## Saccharomyces cerevisiae ALB1 (Ribosome biogenesis protein ALB1)

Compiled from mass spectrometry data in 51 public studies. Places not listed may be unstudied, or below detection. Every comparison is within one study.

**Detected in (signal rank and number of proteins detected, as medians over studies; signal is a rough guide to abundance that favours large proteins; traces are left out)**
- cultured cells | #1300 of 3600 (45 studies, middle half 1000 to 1800)

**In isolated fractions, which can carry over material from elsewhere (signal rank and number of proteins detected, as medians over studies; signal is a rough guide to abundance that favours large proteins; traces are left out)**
- cultured cells, 78,000 g pellet | #420 of 2800 (1 study)
- cultured cells, insoluble fraction | #800 of 2800 (1 study)

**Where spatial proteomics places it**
- nucleus | yeast cells

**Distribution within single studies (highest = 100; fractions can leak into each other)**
- fractions of cultured cells: crude membranes 100, whole 48, ER membranes, Rtn1 immunoisolation 12, carbonate-washed membranes 8
- fractions of cultured cells: 100 kDa filter retentate 100, 50 kDa filter retentate 13, 30 kDa filter retentate 11
- fractions of cultured cells: 78,000 g pellet 100, cytosol 36, 24,000 g pellet 35, 6,000 g pellet 23, down to 3,000 g pellet 14

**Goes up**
- 30 min recovery vs YPE growth, wild type — Saccharomyces cerevisiae cells — 2.1-fold (n=3)
- 2 h recovery vs YPE growth, wild type — Saccharomyces cerevisiae cells — 2.8-fold (n=3)
- spe1 deletion vs wild type, both under 6 h nitrogen starvation — Saccharomyces cerevisiae BY4741 yeast cells — 3.5-fold (n=4)
- UPF3 deletion vs wild type — Saccharomyces cerevisiae cells — 1.6-fold (n=4)
- pho81 deletion vs wild type, both under phosphate starvation — Saccharomyces cerevisiae W303-derived yeast cells — 1.9-fold (n=3)
- oleate vs glucose as carbon source — whole cells of Saccharomyces cerevisiae strain BY4741 — 2.1-fold (n=4)

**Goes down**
- tunicamycin (4 h) vs untreated — wild-type Saccharomyces cerevisiae cells grown in SCD medium — 7.3-fold (n=4)
- tunicamycin (4 h) vs untreated, in rpn4 deletion cells — wild-type Saccharomyces cerevisiae cells grown in SCD medium — 3.8-fold (n=4)
- 37 °C for 30 min then recovery at 25 °C vs 25 °C — soluble fraction of Saccharomyces cerevisiae cultures — 2.2-fold (n=3)
- 42 °C for 30 min then recovery at 25 °C vs 25 °C — soluble fraction of Saccharomyces cerevisiae cultures — 2.5-fold (n=3)
- NatA knockout vs wild type, both grown on glycerol — BY4741 yeast cells — 2.5-fold (n=3)
- ups1Δ vs wild type — Saccharomyces cerevisiae cells grown in synthetic complete glucose medium — 2-fold (n=4)
- 8 mM DTT (2 h) vs untreated — whole-cell homogenate of Saccharomyces cerevisiae (strain SSY122) cells grown in SCD medium — 2.9-fold (n=3)
- 2 ug/ml tunicamycin (3 h) vs untreated — whole-cell homogenate of Saccharomyces cerevisiae (strain SSY122) cells grown in SCD medium — 3.5-fold (n=3)

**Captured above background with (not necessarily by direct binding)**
- Prp43-TAP pull-down vs untagged control pull-down — TAP pull-downs from Saccharomyces cerevisiae BY4741 cells grown in YPD — 16-fold (n=4)